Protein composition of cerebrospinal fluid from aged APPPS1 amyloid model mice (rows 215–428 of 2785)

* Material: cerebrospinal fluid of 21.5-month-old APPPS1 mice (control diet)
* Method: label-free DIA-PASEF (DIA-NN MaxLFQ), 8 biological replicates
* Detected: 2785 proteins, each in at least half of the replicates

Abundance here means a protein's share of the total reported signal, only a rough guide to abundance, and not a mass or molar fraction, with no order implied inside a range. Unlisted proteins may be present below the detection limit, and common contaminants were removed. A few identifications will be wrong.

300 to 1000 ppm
* Aamdc [Q8R0P4]
* Abhd14b [Q8VCR7]
* Ace [P09470]
* Ache [P21836]
* Adgrl1 [Q80TR1]
* Aebp1 [Q640N1]
* Agrn [A2ASQ1]
* Ahcy [P50247]
* Ak1 [Q9R0Y5]
* Akap12 [Q9WTQ5]
* Aldh7a1 [Q9DBF1]
* Aldoc [P05063]
* Ang [P21570]
* Ass1 [P16460]
* Atp1a2 [Q6PIE5]
* Atp6ap1 [Q9R1Q9]
* B4gat1 [Q8BWP8]
* Basp1 [Q91XV3]
* Btd [Q8CIF4]
* C2 [P21180]
* C5 [P06684]
* C8a [Q8K182]
* C9 [P06683]
* Ca2 [P00920]
* Ca3 [P16015]
* Cacna2d1 [O08532]
* Cadm1 [Q8R5M8]
* Cadm4 [Q8R464]
* Calm1/Calm2/Calm3 [P0DP26]
* Calr [P14211]
* Cd14 [P10810]
* Cd44 [P15379]
* Cdh13 [Q9WTR5]
* Ces1b [D3Z5G7]
* Cfl1 [P18760]
* Cgref1 [Q8R1U2]
* Chl1 [P70232]
* Clec3b [P43025]
* Clstn3 [Q99JH7]
* Cltc [Q68FD5]
* Cmbl [Q8R1G2]
* Cndp2 [Q9D1A2]
* Col1a1 [P11087]
* Col1a2 [Q01149]
* Cpb2 [Q9JHH6]
* Crtac1 [Q8R555]
* Cspg5 [Q71M36]
* Ctla2a [P12399]
* Ctsa [P16675]
* Cx3cl1 [O35188]
* Dbi [P31786]
* Dcn [P28654]
* Ddt [O35215]
* Dpt [Q9QZZ6]
* Dsg2 [O55111]
* Dsp [E9Q557]
* Eef2 [P58252]
* Efemp2 [Q9WVJ9]
* Efnb3 [O35393]
* Egfr [Q01279]
* Eml2 [Q7TNG5]
* Eno3 [P21550]
* Epha4 [Q03137]
* Esd [Q9R0P3]
* Extl2 [Q9ES89]
* F5 [O88783]
* Fabp3 [P11404]
* Fah [P35505]
* Fgfr1 [P16092]
* Fhl1 [P97447]
* Flna [Q8BTM8]
* Fmod [P50608]
* Fstl1 [Q62356]
* Fth1 [P09528]
* Gdi1 [P50396]
* Gdi2 [Q61598]
* Gfra2 [O08842]
* Ggh [Q9Z0L8]
* Glo1 [Q9CPU0]
* Gpc1 [Q9QZF2]
* Gpld1 [O70362]
* Gpx3 [P46412]
* Grn [P28798]
* Gsr [P47791]
* Gstm2 [P15626]
* Gstp1 [P19157]
* H2ac4/H2ac6/H2ac7/… [C0HKE1]
* H3-5/H3c1/H3c2/… [P02301]
* H4c1 [P62806]
* Hexa [P29416]
* Hmgb1 [P63158]
* Hsp90aa1 [P07901]
* Hspa5 [P20029]
* Hspb1 [P14602]
* Hspg2 [Q05793]
* Htra1 [Q9R118]
* Igdcc4 [Q9EQS9]
* Igfbp4 [P47879]
* Igfbp5 [Q07079]
* Igha [A0A0A6YXW6]
* Ighv1-76 [A0A0B4J1N0]
* Ighv1-82 [A0A0B4J1J7]
* Igkv12-44 [A0A140T8M2]
* Igkv12-46 [A0A140T8P6]
* Igkv17-121 [A0A075B5J9]
* Igkv6-15 [A0A140T8M5]
* Islr [Q6GU68]
* Itih2 [Q61703]
* Itih3 [Q61704]
* Itih4 [A6X935]
* Itih5 [Q8BJD1]
* Ivd [Q9JHI5]
* Klkb1 [P26262]
* Kng2 [Q6S9I3]
* Lamp1 [P11438]
* Lcn2 [P11672]
* Lfng [O09010]
* Lgals3bp [Q07797]
* Lrp1 [Q91ZX7]
* Ltbp4 [Q8K4G1]
* Lum [P51885]
* Man1a1 [P45700]
* Man2b2 [O54782]
* Megf10 [Q6DIB5]
* Metrn [Q8C1Q4]
* Mfge8 [P21956]
* Mif [P34884]
* Mrc2 [Q64449]
* Mup14 [A2CEK7]
* Myl6 [Q60605]
* Myoc [O70624]
* Ncam2 [O35136]
* Nefl [P08551]
* Nefm [P08553]
* Nfasc [Q810U3]
* Nid1 [P10493]
* Nme2 [Q01768]
* Nppc [Q61839]
* Nptn [P97300]
* Nptx1 [Q62443]
* Nptxr [Q99J85]
* Nrxn1 [Q9CS84]
* Nrxn2 [E9Q7X7]
* Nrxn3 [Q6P9K9]
* Nucb1 [Q02819]
* Nutf2 [P61971]
* Olfm1 [O88998]
* Orm1 [Q60590]
* Park7 [Q99LX0]
* Pdia3 [P27773]
* Pfn1 [P62962]
* Pgam1 [Q9DBJ1]
* Pgam2 [O70250]
* Pgm1 [Q9D0F9]
* Pld3 [O35405]
* Plxdc2 [Q9DC11]
* Prdx2 [Q61171]
* Prdx5 [P99029]
* Prdx6 [O08709]
* Prg4 [Q9JM99]
* Pros1 [Q08761]
* Prrt2 [E9PUL5]
* Psma1 [Q9R1P4]
* Psma7 [Q9Z2U0]
* Ptn [P63089]
* Ptprg [Q05909]
* Ptprn2 [P80560]
* Pura [P42669]
* Pygb [Q8CI94]
* Pygm [Q9WUB3]
* Rac1 [P63001]
* Ran [P62827]
* Reln [Q60841]
* Relt [Q8BX43]
* Rnh1 [Q91VI7]
* Rpl11 [Q9CXW4]
* Rpl9 [P51410]
* Rps3 [P62908]
* Sema7a [Q9QUR8]
* Serpina3g/Serpina3n [Q5I2A0]
* Serpina3m [Q03734]
* Serpina7 [P61939]
* Serpinb6 [Q60854]
* Serpini1 [O35684]
* Set [Q9EQU5]
* Sez6l [Q6P1D5]
* Sh3bgrl [Q9JJU8]
* Sh3bgrl3 [Q91VW3]
* Sirpa [P97797]
* Spock2 [Q9ER58]
* Sptan1 [P16546]
* Sumo2 [P61957]
* Svs4 [P18419]
* Tcn2 [O88968]
* Tgfbi [P82198]
* Tjp2 [Q9Z0U1]
* Tnfrsf21 [Q9EPU5]
* Tpm1 [P58771]
* Tpm3 [P21107]
* Trem2 [Q99NH8]
* Trh [Q62361]
* Txn [P10639]
* Txndc17 [Q9CQM5]
* Uba1 [Q02053]
* Vat1 [Q62465]
* Vcam1 [P29533]
* Vcp [Q01853]
* Vstm2a [Q8R0A6]
* Wfdc18 [P62810]
* Wfdc2 [Q9DAU7]
* Ywhab [Q9CQV8]
* Ywhae [P62259]
* Ywhag [P61982]
* Ywhaq [P68254]